Rattus norvegicus Rab14 – Ras-related protein Rab-14

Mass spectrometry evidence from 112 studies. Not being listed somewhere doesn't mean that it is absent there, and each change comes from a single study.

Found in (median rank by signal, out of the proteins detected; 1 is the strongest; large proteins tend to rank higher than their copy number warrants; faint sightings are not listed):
cerebral cortex | no. 160 of 3900 (1 study)
INS-1E cells | no. 240 of 6300 (2 studies, 48 to 420)
oligodendrocyte precursor cells | no. 210 of 3400 (1 study)
cerebellum molecular layer | no. 270 of 5100 (1 study)
medial amygdala | no. 330 of 4500 (1 study)
Sertoli cells | no. 340 of 4400 (1 study)
cerebellar white matter | no. 370 of 4900 (1 study)
cortical neurons | no. 310 of 3300 (2 studies, 270 to 340)
NR8383 cells | no. 330 of 3700 (2 studies, 270 to 390)
kidney tubules | no. 430 of 5900 (1 study)
medial prefrontal cortex | no. 380 of 4500 (1 study)
INS-1 832/13 cells | no. 330 of 3200 (1 study)
spinal cord | no. 440 of 5500 (4 studies, 260 to 740)
lateral septum | no. 370 of 3800 (1 study)
glomerulus | no. 480 of 6200 (1 study)
R28 cells | no. 400 of 4200 (1 study)
hippocampus | no. 440 of 4200 (10 studies, middle half 400 to 640)
cochlea | no. 310 of 2000 (1 study)
spermatids | no. 460 of 4200 (1 study)
retina | no. 190 of 690 (1 study)
spermatocytes | no. 470 of 4300 (1 study)
NR8383 macrophages | no. 260 of 1300 (1 study)
nucleus accumbens | no. 570 of 5900 (2 studies, 480 to 660)
neocortex | no. 430 of 3300 (1 study)
PC12 cells | no. 450 of 3600 (3 studies, 390 to 600)
INS-1 cells | no. 540 of 5000 (1 study)
frontal cortex | no. 590 of 5800 (2 studies, 470 to 710)
thymus | no. 490 of 3800 (1 study)
brain | no. 460 of 3200 (9 studies, middle half 390 to 630)
lung | no. 590 of 5100 (3 studies, 370 to 680)
spinal dorsal horn | no. 360 of 1700 (1 study)
blood | no. 330 of 1400 (1 study)
left atrium | no. 690 of 5600 (1 study)
skeletal muscle | no. 560 of 3400 (1 study)
right atrium | no. 730 of 5700 (1 study)
bone marrow mesenchymal stromal cells | no. 840 of 7300 (1 study)
primitive heart tube | no. 840 of 7100 (1 study)
RCS cells | no. 580 of 3400 (1 study)
kidney | no. 640 of 4000 (6 studies, 420 to 1300)
astrocytes | no. 480 of 2200 (2 studies, 430 to 520)
cardiomyocyte-neuron co-culture | no. 510 of 2500 (1 study)
left ventricle | no. 820 of 5400 (1 study)
heart ventricle | no. 530 of 2100 (1 study)
heart primordium | no. 970 of 7200 (1 study)
visual cortex | no. 500 of 1900 (1 study)
prostate | no. 740 of 3900 (1 study)
right ventricle | no. 670 of 3200 (2 studies, 580 to 760)
neurointermediate lobe of pituitary | no. 1000 of 7400 (2 studies, 680 to 1400)
colon | no. 540 of 1800 (1 study)
trigeminal ganglion | no. 910 of 4800 (1 study)
cultured neuronal cells | no. 1000 of 6300 (1 study)
heart | no. 870 of 4000 (11 studies, middle half 750 to 990)
cardiac fibroblasts | no. 730 of 2800 (1 study)
periodontal ligament | no. 350 of 600 (1 study)
atrial cardiomyocytes | no. 980 of 4400 (1 study)
testis | no. 820 of 3000 (4 studies, 430 to 1400)
urine | no. 660 of 1900 (1 study)
heart left ventricle | no. 900 of 3300 (4 studies, 580 to 970)
cardiomyocytes | no. 980 of 3500 (4 studies, 600 to 1600)
biotube graft | no. 690 of 1600 (1 study)
C6 cells | no. 580 of 1100 (2 studies, 540 to 610)
ependymal cells | no. 610 of 1100 (1 study)
liver | no. 1100 of 3300 (12 studies, middle half 910 to 1200)
primary hepatocytes | no. 920 of 2200 (1 study)
spleen | no. 1000 of 2600 (1 study)
muscle | no. 840 of 1400 (1 study)
submandibular gland | no. 2000 of 4700 (1 study)

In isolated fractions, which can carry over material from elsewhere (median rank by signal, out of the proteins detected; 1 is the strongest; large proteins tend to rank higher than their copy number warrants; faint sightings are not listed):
INS-1E cells, membranes | no. 26 of 9300 (1 study)
brain, synaptic vesicles | no. 30 of 2300 (2 studies, 27 to 33)
INS-1E cells, nucleus | no. 98 of 9300 (1 study)
INS-1E cells, cytoplasm | no. 95 of 6800 (1 study)
L6 myoblasts, membranes | no. 190 of 6200 (1 study)
cardiomyocytes, membranes and myofilaments | no. 140 of 1500 (1 study)
hippocampus, synaptosomes | no. 210 of 2100 (1 study)
prefrontal cortex, synaptosomes | no. 280 of 1800 (1 study)
hippocampus, synaptoneurosomes | no. 420 of 3800 (1 study)
frontal cortex, synaptosomes | no. 580 of 6700 (1 study)
striatum, membranes | no. 370 of 2400 (1 study)
cultured neuronal cells, culture medium | no. 440 of 2900 (1 study)
liver, microsomes | no. 640 of 5400 (1 study)
right ventricle, mitochondria | no. 560 of 2500 (1 study)

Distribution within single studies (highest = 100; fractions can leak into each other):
brain 100, lung 63, kidney 47, testis 46, down to skeletal muscle 16

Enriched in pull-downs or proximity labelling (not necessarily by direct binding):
UV crosslinking vs no UV, after pacSph labelling, in streptavidin pull-downs of pacSph-labelled sphingolipid-protein complexes from Sgpl1-knockout rat Ins1E cells: 3.6× (n=4, technical repeats)

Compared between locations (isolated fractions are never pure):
synaptic vesicle fraction vs synaptosome fraction, in Rattus norvegicus brain: 8.1× higher (n=3)
brain vs liver, in Rattus norvegicus: 2.3× higher (n=3)
cytoplasm vs total lysate, in Rattus norvegicus INS-1E cells: 1.7× lower (n=3)
kidney vs liver, in Rattus norvegicus: 1.6× higher (n=3)
liver vs brain, in Rattus norvegicus: 3.9× lower (n=8, technical repeats)
leg muscle vs kidney, in Rattus norvegicus: 1.7× lower (n=4)
testis vs liver, in Rattus norvegicus: 1.5× higher (n=3)